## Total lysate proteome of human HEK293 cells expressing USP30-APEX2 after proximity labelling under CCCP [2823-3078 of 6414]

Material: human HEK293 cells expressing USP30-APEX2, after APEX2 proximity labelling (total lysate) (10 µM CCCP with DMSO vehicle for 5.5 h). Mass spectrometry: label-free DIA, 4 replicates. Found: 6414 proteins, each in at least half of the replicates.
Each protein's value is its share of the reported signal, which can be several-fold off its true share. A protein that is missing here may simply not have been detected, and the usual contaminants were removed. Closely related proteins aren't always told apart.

symbol	protein	amount (ppm)
GNPNAT1	Glucosamine 6-phosphate N-acetyltransferase	40
FNTB	Protein farnesyltransferase subunit beta	40
HBS1L	HBS1-like protein	40
ATL3	Atlastin-3	40
PSEN2	Presenilin-2	40
EFL1	Elongation factor-like GTPase 1	40
MIPEP	Mitochondrial intermediate peptidase	40
TMEM214	Transmembrane protein 214	40
REXO4	RNA exonuclease 4	40
HRAS	GTPase HRas	40
BACC1	BPTF-associated chromatin complex component 1	40
PLS1	Plastin-1	40
AURKAIP1	Small ribosomal subunit protein mS38	40
DESI1	Desumoylating isopeptidase 1	40
UBE2A	Ubiquitin-conjugating enzyme E2 A	40
GLDC	Glycine dehydrogenase (decarboxylating), mitochondrial	40
KIN	DNA/RNA-binding protein KIN17	40
QPRT	Nicotinate-nucleotide pyrophosphorylase [carboxylating]	40
MCAT	Malonyl-CoA-acyl carrier protein transacylase, mitochondrial	39
ANKMY2	Ankyrin repeat and MYND domain-containing protein 2	39
MRPL44	Large ribosomal subunit protein mL44	39
SRXN1	Sulfiredoxin-1	39
ACSL4	Long-chain-fatty-acid--CoA ligase 4	39
PRKRA	Interferon-inducible double-stranded RNA-dependent protein kinase activator A	39
SCAMP2	Secretory carrier-associated membrane protein 2	39
SPEN	Msx2-interacting protein	39
GEMIN2	Gem-associated protein 2	39
PHKG2	Phosphorylase b kinase gamma catalytic chain, liver/testis isoform	39
MORF4L2	Mortality factor 4-like protein 2	39
GPAA1	GPI-anchor transamidase component GPAA1	39
EXOSC1	Exosome complex component CSL4	39
WDR43	WD repeat-containing protein 43	39
THEM6	Protein THEM6	39
CUL4A	Cullin-4A	39
CAMSAP3	Calmodulin-regulated spectrin-associated protein 3	39
RBBP5	Retinoblastoma-binding protein 5	39
HACD2	Very-long-chain (3R)-3-hydroxyacyl-CoA dehydratase 2	39
SSR3	Translocon-associated protein subunit gamma	39
COQ8A	Atypical kinase COQ8A, mitochondrial	39
BRD4	Bromodomain-containing protein 4	39
IDI1	Isopentenyl-diphosphate Delta-isomerase 1	39
SUGP1	SURP and G-patch domain-containing protein 1	39
PLXNB2	Plexin-B2	39
GPX1	Glutathione peroxidase 1	39
DUS3L	tRNA-dihydrouridine(47) synthase [NAD(P)(+)]-like	39
RRAS2	Ras-related protein R-Ras2	39
MAX	Protein max	39
OTULIN	Ubiquitin thioesterase otulin	39
DHRS4	Dehydrogenase/reductase SDR family member 4	39
WDR48	WD repeat-containing protein 48	39
SRP19	Signal recognition particle 19 kDa protein	39
LRRFIP1	Leucine-rich repeat flightless-interacting protein 1	39
WASHC2A	WASH complex subunit 2A	39
SNX1	Sorting nexin-1	39
TAB1	TGF-beta-activated kinase 1 and MAP3K7-binding protein 1	39
SDHC	Succinate dehydrogenase cytochrome b560 subunit, mitochondrial	39
GTF3C2	General transcription factor 3C polypeptide 2	39
NLN	Neurolysin, mitochondrial	39
ABCB10	ATP-binding cassette sub-family B member 10, mitochondrial	39
MRPL40	Large ribosomal subunit protein mL40	39
ISCA2	Iron-sulfur cluster assembly 2 homolog, mitochondrial	39
JMJD6	Bifunctional arginine demethylase and lysyl-hydroxylase JMJD6	39
HAX1	HCLS1-associated protein X-1	39
GPATCH4	G patch domain-containing protein 4	39
LYRM2	LYR motif-containing protein 2	39
RNASEH2B	Ribonuclease H2 subunit B	39
PARN	Poly(A)-specific ribonuclease PARN	39
CSNK1E	Casein kinase I isoform epsilon	39
RRM2B	Ribonucleoside-diphosphate reductase subunit M2 B	39
ITPK1	Inositol-tetrakisphosphate 1-kinase	39
NT5C3B	7-methylguanosine phosphate-specific 5'-nucleotidase	38
MTX2	Metaxin-2	38
IRF2BP1	Interferon regulatory factor 2-binding protein 1	38
TMED4	Transmembrane emp24 domain-containing protein 4	38
SHPK	Sedoheptulokinase	38
MINPP1	Multiple inositol polyphosphate phosphatase 1	38
VKORC1L1	Vitamin K epoxide reductase complex subunit 1-like protein 1	38
CCDC167	Coiled-coil domain-containing protein 167	38
RAMAC	RNA guanine-N7 methyltransferase activating subunit	38
RBM27	RNA-binding protein 27	38
TP53BP1	TP53-binding protein 1	38
LANCL2	LanC-like protein 2	38
PPM1B	Protein phosphatase 1B	38
POLD2	DNA polymerase delta subunit 2	38
LRWD1	Leucine-rich repeat and WD repeat-containing protein 1	38
VPS13C	Intermembrane lipid transfer protein VPS13C	38
EPS15L1	Epidermal growth factor receptor substrate 15-like 1	38
TSPO	Translocator protein	38
DSP	Desmoplakin	38
DYNLT1	Dynein light chain Tctex-type 1	38
BCKDHA	2-oxoisovalerate dehydrogenase subunit alpha, mitochondrial	38
SDHD	Succinate dehydrogenase [ubiquinone] cytochrome b small subunit, mitochondrial	38
NEMF	Ribosome quality control complex subunit NEMF	38
GADD45GIP1	Large ribosomal subunit protein mL64	38
PRKAA1	5'-AMP-activated protein kinase catalytic subunit alpha-1	38
FECH	Ferrochelatase, mitochondrial	38
ATP6V1C1	V-type proton ATPase subunit C 1	38
ADAM10	Disintegrin and metalloproteinase domain-containing protein 10	38
LYPLAL1	Lysophospholipase-like protein 1	38
TRAPPC4	Trafficking protein particle complex subunit 4	38
SPTLC1	Serine palmitoyltransferase 1	38
DAGLB	Diacylglycerol lipase-beta	38
XRCC4	DNA repair protein XRCC4	38
SDF2	Stromal cell-derived factor 2	38
PDZD8	PDZ domain-containing protein 8	38
NUDT2	Bis(5'-nucleosyl)-tetraphosphatase [asymmetrical]	38
YTHDC2	3'-5' RNA helicase YTHDC2	38
OGA	Protein O-GlcNAcase	38
RAB23	Ras-related protein Rab-23	38
MAP1A	Microtubule-associated protein 1A	38
AGPAT1	1-acyl-sn-glycerol-3-phosphate acyltransferase alpha	38
QRICH1	Transcriptional regulator QRICH1	37
CEP170	Centrosomal protein of 170 kDa	37
LSR	Lipolysis-stimulated lipoprotein receptor	37
UBE2S	Ubiquitin-conjugating enzyme E2 S	37
MBD3	Methyl-CpG-binding domain protein 3	37
ZNG1A	Zinc-regulated GTPase metalloprotein activator 1A	37
PPT1	Palmitoyl-protein thioesterase 1	37
USP22	Ubiquitin carboxyl-terminal hydrolase 22	37
BRD3	Bromodomain-containing protein 3	37
UBA5	Ubiquitin-like modifier-activating enzyme 5	37
ELAVL2	ELAV-like protein 2	37
CAND2	Cullin-associated NEDD8-dissociated protein 2	37
IMP3	U3 small nucleolar ribonucleoprotein protein IMP3	37
ARIH2	E3 ubiquitin-protein ligase ARIH2	37
MRPS9	Small ribosomal subunit protein uS9m	37
GPR50	Melatonin-related receptor	37
ARHGEF1	Rho guanine nucleotide exchange factor 1	37
EXOSC8	Exosome complex component RRP43	37
PTGFRN	Prostaglandin F2 receptor negative regulator	37
MPP1	55 kDa erythrocyte membrane protein	37
BABAM1	BRISC and BRCA1-A complex member 1	37
FRG1	Protein FRG1	37
PTPRF	Receptor-type tyrosine-protein phosphatase F	37
MT-CO1	Cytochrome c oxidase subunit 1	37
NGDN	Neuroguidin	37
SORBS3	Vinexin	37
UBQLN4	Ubiquilin-4	37
RPIA	Ribose-5-phosphate isomerase	37
SLX9	Ribosome biogenesis protein SLX9 homolog	37
RELCH	RAB11-binding protein RELCH	37
MRPS30	Large ribosomal subunit protein mL65	37
WDR46	WD repeat-containing protein 46	37
DOHH	Deoxyhypusine hydroxylase	37
UQCR10	Cytochrome b-c1 complex subunit 9	37
EIF4A2	Eukaryotic initiation factor 4A-II	37
PIGS	GPI-anchor transamidase component PIGS	37
RNF181	E3 ubiquitin-protein ligase RNF181	37
RBBP6	E3 ubiquitin-protein ligase RBBP6	37
ACTR10	Actin-related protein 10	37
RSRC2	Arginine/serine-rich coiled-coil protein 2	37
HTT	Huntingtin	37
CCS	Copper chaperone for superoxide dismutase	37
IPO11	Importin-11	37
TATDN1	Deoxyribonuclease TATDN1	37
ALG5	Dolichyl-phosphate beta-glucosyltransferase	37
UBR7	Putative E3 ubiquitin-protein ligase UBR7	37
SYNGR1	Synaptogyrin-1	37
DCP1A	mRNA-decapping enzyme 1A	37
LSG1	Large subunit GTPase 1 homolog	37
NDUFB7	NADH dehydrogenase [ubiquinone] 1 beta subcomplex subunit 7	37
CCDC51	Mitochondrial potassium channel	37
TMUB1	Transmembrane and ubiquitin-like domain-containing protein 1	37
SMAD5	Mothers against decapentaplegic homolog 5	36
VPS45	Vacuolar protein sorting-associated protein 45	36
TNKS1BP1	182 kDa tankyrase-1-binding protein	36
PPWD1	Peptidylprolyl isomerase domain and WD repeat-containing protein 1	36
PTGR2	Prostaglandin reductase 2	36
EMC4	ER membrane protein complex subunit 4	36
HDAC6	Protein deacetylase HDAC6	36
STEAP3	Metalloreductase STEAP3	36
BNIP1	Vesicle transport protein SEC20	36
NCAM1	Neural cell adhesion molecule 1	36
MAPK9	Mitogen-activated protein kinase 9	36
ABRAXAS2	BRISC complex subunit Abraxas 2	36
GLRX	Glutaredoxin-1	36
RMDN1	Regulator of microtubule dynamics protein 1	36
SSU72	RNA polymerase II subunit A C-terminal domain phosphatase SSU72	36
TARBP1	tRNA (guanosine(18)-2'-O)-methyltransferase TARBP1	36
HEATR3	HEAT repeat-containing protein 3	36
B3GLCT	Beta-1,3-glucosyltransferase	36
SIN3A	Paired amphipathic helix protein Sin3a	36
XAB2	Pre-mRNA-splicing factor SYF1	36
BABAM2	BRISC and BRCA1-A complex member 2	36
MON2	Protein MON2 homolog	36
TDRKH	Tudor and KH domain-containing protein	36
TRIP6	Thyroid receptor-interacting protein 6	36
GABPA	GA-binding protein alpha chain	36
SNRNP27	U4/U6.U5 small nuclear ribonucleoprotein 27 kDa protein	36
SURF2	Surfeit locus protein 2	36
KGD4	Alpha-ketoglutarate dehydrogenase component 4	36
ACAD11	Acyl-CoA dehydrogenase family member 11	36
YTHDC1	YTH domain-containing protein 1	36
EHD1	EH domain-containing protein 1	36
ISY1	Pre-mRNA-splicing factor ISY1 homolog	36
DLG1	Disks large homolog 1	36
LRRC41	Leucine-rich repeat-containing protein 41	36
GATAD2B	Transcriptional repressor p66-beta	36
VAC14	Protein VAC14 homolog	36
VPS33A	Vacuolar protein sorting-associated protein 33A	36
PEA15	Astrocytic phosphoprotein PEA-15	36
FASTKD2	FAST kinase domain-containing protein 2, mitochondrial	36
GM2A	Ganglioside GM2 activator	36
GALNT2	Polypeptide N-acetylgalactosaminyltransferase 2	36
PCK2	Phosphoenolpyruvate carboxykinase [GTP], mitochondrial	36
IRF3	Interferon regulatory factor 3	36
EIF2D	Eukaryotic translation initiation factor 2D	36
RAB32	Ras-related protein Rab-32	36
AUH	Methylglutaconyl-CoA hydratase, mitochondrial	36
GBF1	Golgi-specific brefeldin A-resistance guanine nucleotide exchange factor 1	36
UBXN4	UBX domain-containing protein 4	36
KYAT3	Kynurenine--oxoglutarate transaminase 3	36
PPIP5K2	Inositol hexakisphosphate and diphosphoinositol-pentakisphosphate kinase 2	36
TTC19	Tetratricopeptide repeat protein 19, mitochondrial	36
GPX8	Probable glutathione peroxidase 8	36
GUSB	Beta-glucuronidase	36
NFYC	Nuclear transcription factor Y subunit gamma	36
WDR26	WD repeat-containing protein 26	36
UTP3	Something about silencing protein 10	36
AKAP8	A-kinase anchor protein 8	36
YOD1	Ubiquitin thioesterase OTU1	36
CTU2	Cytoplasmic tRNA 2-thiolation protein 2	36
MRPS10	Small ribosomal subunit protein uS10m	36
PAK1	Serine/threonine-protein kinase PAK 1	36
RABGGTB	Geranylgeranyl transferase type-2 subunit beta	36
TRMU	Mitochondrial tRNA-specific 2-thiouridylase 1	36
NDUFA6	NADH dehydrogenase [ubiquinone] 1 alpha subcomplex subunit 6	36
ZMYM4	Zinc finger MYM-type protein 4	36
RRP8	Ribosomal RNA-processing protein 8	36
BID	BH3-interacting domain death agonist	36
GLB1	Beta-galactosidase	35
EARS2	Nondiscriminating glutamyl-tRNA synthetase EARS2, mitochondrial	35
CDC16	Cell division cycle protein 16 homolog	35
TOX4	TOX high mobility group box family member 4	35
NRM	Nurim	35
CHD1	Chromodomain-helicase-DNA-binding protein 1	35
NPC1	NPC intracellular cholesterol transporter 1	35
MRPL20	Large ribosomal subunit protein bL20m	35
BPTF	Nucleosome-remodeling factor subunit BPTF	35
DHX40	Probable ATP-dependent RNA helicase DHX40	35
TRAM1	Translocating chain-associated membrane protein 1	35
MRPL3	Large ribosomal subunit protein uL3m	35
MBLAC2	Acyl-coenzyme A thioesterase MBLAC2	35
MRPL39	Large ribosomal subunit protein mL39	35
PARG	Poly(ADP-ribose) glycohydrolase	35
ORC2	Origin recognition complex subunit 2	35
CKAP2	Cytoskeleton-associated protein 2	35
MRPS7	Small ribosomal subunit protein uS7m	35
ACSL1	Long-chain-fatty-acid--CoA ligase 1	35
CHMP4A	Charged multivesicular body protein 4a	35
RAB6B	Ras-related protein Rab-6B	35
WDR70	WD repeat-containing protein 70	35
LYRM7	Complex III assembly factor LYRM7	35
PEX11B	Peroxisomal membrane protein 11B	35
SLTM	SAFB-like transcription modulator	35
BUD31	Protein BUD31 homolog	35